# HSP27-associated proteins in human PNT1A non-malignant prostate epithelial cells

HSP27 (HSPB1) is a small heat shock protein that chaperones misfolded proteins and is upregulated as prostate cancer becomes castration-resistant. It was immunoprecipitated with a polyclonal antibody from PNT1A cells, an immortalized line derived from normal prostate epithelium that serves as a non-malignant reference. The comparison is against protein A beads incubated with lysate without antibody.

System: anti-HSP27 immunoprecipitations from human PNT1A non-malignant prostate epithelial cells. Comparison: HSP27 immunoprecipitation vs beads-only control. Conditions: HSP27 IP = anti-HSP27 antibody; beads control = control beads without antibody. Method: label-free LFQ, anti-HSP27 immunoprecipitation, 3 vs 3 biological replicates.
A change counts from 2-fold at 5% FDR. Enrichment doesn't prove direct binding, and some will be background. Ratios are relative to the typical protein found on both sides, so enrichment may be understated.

Of 1388 proteins tested, 26 were enriched.

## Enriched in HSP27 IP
HSPB1 (Heat shock protein beta-1) [P04792]: 230-fold, q=0.0002; DBT (Lipoamide acyltransferase component of branched-chain alpha-keto acid dehydrogenase complex, mitochondrial) [P11182]: 11-fold, q=0.0004; SLC25A12 (Electrogenic aspartate/glutamate antiporter SLC25A12, mitochondrial) [O75746]: 7.4-fold, q=0.02; ALDH1B1 (Aldehyde dehydrogenase X, mitochondrial) [P30837]: 5.5-fold, q=0.007; SLC25A11 (Mitochondrial 2-oxoglutarate/malate carrier protein) [Q02978]: 4.2-fold, q=0.005; KIFBP (KIF-binding protein) [Q96EK5]: 4-fold, q=0.02; SLC25A10 (Mitochondrial dicarboxylate carrier) [Q9UBX3]: 3.3-fold, q=0.02; RFC5 (Replication factor C subunit 5) [P40937]: 3.1-fold, q=0.03; COLGALT1 (Procollagen galactosyltransferase 1) [Q8NBJ5]: 2.8-fold, q=0.03; POLR2E (DNA-directed RNA polymerases I, II, and III subunit RPABC1) [P19388]: 2.7-fold, q=0.03; UQCRC2 (Cytochrome b-c1 complex subunit 2, mitochondrial) [P22695]: 2.7-fold, q=0.02; SLC2A1 (Solute carrier family 2, facilitated glucose transporter member 1) [P11166]: 2.7-fold, q=0.03; STT3A (Dolichyl-diphosphooligosaccharide--protein glycosyltransferase subunit STT3A) [P46977]: 2.4-fold, q=0.03; TUBA1A/TUBA3D/TUBA3C/… (Tubulin alpha-1A chain) [Q71U36]: 2.4-fold, q=0.04; PPP2CB/PPP2CA (Serine/threonine-protein phosphatase 2A catalytic subunit beta isoform) [P62714]: 2.4-fold, q=0.03; UFL1 (E3 UFM1-protein ligase 1) [O94874]: 2.3-fold, q=0.03; ERAP1 (Endoplasmic reticulum aminopeptidase 1) [Q9NZ08]: 2.3-fold, q=0.03; MGST1 (Microsomal glutathione S-transferase 1) [P10620]: 2.2-fold, q=0.03.
ATP5F1A (ATP synthase F(1) complex subunit alpha, mitochondrial) [P25705]: 2.2-fold, q=0.04; AIFM1 (Apoptosis-inducing factor 1, mitochondrial) [O95831]: 2.1-fold, q=0.03.

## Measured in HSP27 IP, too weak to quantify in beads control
GBA1 (Lysosomal acid glucosylceramidase) [P04062]: 3/3 replicates; MYO16 (Unconventional myosin-XVI) [Q9Y6X6]: 3/3 replicates; RBM12 (RNA-binding protein 12) [Q9NTZ6]: 3/3 replicates; BAG3 (BAG family molecular chaperone regulator 3) [O95817]: 3/3 replicates; CIRBP (Cold-inducible RNA-binding protein) [Q14011]: 3/3 replicates; GOLGA1 (Golgin subfamily A member 1) [Q92805]: 3/3 replicates.

Besides the bait, the co-chaperone BAG3 was detected only in the HSP27 pull-down. Several enriched proteins are mitochondrial, including the inner-membrane carriers SLC25A10, SLC25A11 and SLC25A12, the branched-chain dehydrogenase subunit DBT and UQCRC2. Such membrane proteins can also adhere nonspecifically in pull-downs.